Title: Human KM-12 colorectal cancer cells after 6 h of the TRK PROTAC CG-428 versus DMSO

KM-12 cells rely on a TPM3–NTRK1 fusion that keeps the TRKA kinase active. CG-428 is a published PROTAC that directs TRK kinases to an E3 ubiquitin ligase for proteasomal degradation. Whole-cell lysates from cells given 100 nM CG-428 for 6 hours were compared with DMSO-treated cells.

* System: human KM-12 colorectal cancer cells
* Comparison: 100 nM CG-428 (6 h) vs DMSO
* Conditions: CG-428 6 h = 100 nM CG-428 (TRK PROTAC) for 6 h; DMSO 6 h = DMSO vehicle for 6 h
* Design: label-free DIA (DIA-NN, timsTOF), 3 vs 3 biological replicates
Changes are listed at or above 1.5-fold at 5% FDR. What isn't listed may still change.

Of 6685 proteins compared, 3 were higher and 11 lower in “CG-428 6 h” than in “DMSO 6 h”.

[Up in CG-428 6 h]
* HBP1 HMG box-containing protein 1: 5.6x
* BNIP3L BCL2/adenovirus E1B 19 kDa protein-interacting protein 3-like: 3.5x
* BLOC1S2 Biogenesis of lysosome-related organelles complex 1 subunit 2: 2.2x

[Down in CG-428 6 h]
* SYNE1 Nesprin-1: 5.5x
* NTRK1 High affinity nerve growth factor receptor: 3.6x
* PPP1CC Serine/threonine-protein phosphatase PP1-gamma catalytic subunit: 3.2x
* MAFK Transcription factor MafK: 3x
* NDUFAF3 NADH dehydrogenase [ubiquinone] 1 alpha subcomplex assembly factor 3: 2.9x
* ALG8 Dolichyl pyrophosphate Glc1Man9GlcNAc2 alpha-1,3-glucosyltransferase: 2.9x
* AQP5 Aquaporin-5: 2.5x
* MYL9 Myosin regulatory light polypeptide 9: 2.2x
* POLR2F DNA-directed RNA polymerases I, II, and III subunit RPABC2: 2.1x

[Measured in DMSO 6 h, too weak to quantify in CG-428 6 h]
* TMEM177 Transmembrane protein 177: 3/3 replicates
* ZNF706 Zinc finger protein 706: 3/3 replicates

NTRK1 is down 3.6-fold, and the transcription factor MAFK also falls. The transcriptional repressor HBP1 and the mitophagy receptor BNIP3L rise. Nesprin-1 (SYNE1) shows the largest measured fold drop; it is a very large protein whose link to TRK loss is unclear.